**Drosophila melanogaster pAbp (Polyadenylate-binding protein)**

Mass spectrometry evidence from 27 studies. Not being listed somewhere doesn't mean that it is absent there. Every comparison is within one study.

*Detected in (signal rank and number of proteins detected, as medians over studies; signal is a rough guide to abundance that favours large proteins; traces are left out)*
- testis [rank 7 of 5700 (1 study)]
- male accessory gland [rank 35 of 1500 (1 study)]
- S2R+ cells [rank 90 of 4200 (1 study)]
- S2 cells [rank 59 of 1400 (1 study)]
- trachea [rank 49 of 700 (1 study)]
- S2 cells (Drosophila melanogaster with Cricket paralysis virus) [rank 100 of 1400 (1 study)]
- larva [rank 280 of 5100 (2 studies, 270 to 290)]
- prepupa [rank 400 of 6900 (1 study)]
- embryo [rank 200 of 1600 (1 study)]
- flight muscle [rank 250 of 2200 (1 study)]
- female reproductive tract [rank 240 of 1700 (1 study)]
- whole body [rank 340 of 3100 (3 studies, 170 to 610)]
- midgut [rank 250 of 1400 (3 studies, 190 to 350)]
- preblastoderm embryo extract [rank 340 of 2500 (1 study)]
- head [rank 470 of 4600 (4 studies, 240 to 760)]

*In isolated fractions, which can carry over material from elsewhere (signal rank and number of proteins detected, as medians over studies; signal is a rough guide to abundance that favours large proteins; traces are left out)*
- ovarian somatic cells, chromatin [rank 3 of 690 (1 study)]
- L2-4 cells, soluble nuclear extract [rank 120 of 3800 (1 study)]
- L2-4 cells, membranes [rank 140 of 3900 (1 study)]
- embryo, nucleus [rank 140 of 3600 (1 study)]
- L2-4 cells, cytoplasm [rank 140 of 3300 (1 study)]
- L2-4 cells, final pellet [rank 160 of 3300 (1 study)]
- S2 cells, lipid droplets [rank 190 of 4100 (1 study)]
- brain, mitochondria [rank 140 of 2000 (1 study)]
- L2-4 cells, chromatin [rank 200 of 3400 (1 study)]
- Kc167 cells, nucleus [rank 310 of 3600 (1 study)]
- embryo, nuclear matrix [rank 360 of 1300 (1 study)]

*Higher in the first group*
- dissected guts of adult male Drosophila melanogaster | P. entomophila infection (6 h) vs uninfected | 2× (n=5)
- dissected guts of adult male Drosophila melanogaster | P. entomophila infection (16 h) vs uninfected | 2.6× (n=5)
- dissected guts of adult female Drosophila melanogaster | P. entomophila infection (16 h) vs uninfected | 3.8× (n=5)

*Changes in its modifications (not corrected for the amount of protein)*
- K554 SUMOylation (diGly remnant on lysine) (P21187): ovaries of adult Drosophila melanogaster, Ni-affinity purified and K-GG enriched | 6xHis-SUMO-TR pull-down vs wild-type control pull-down | quantified only in His-SUMO (n=3)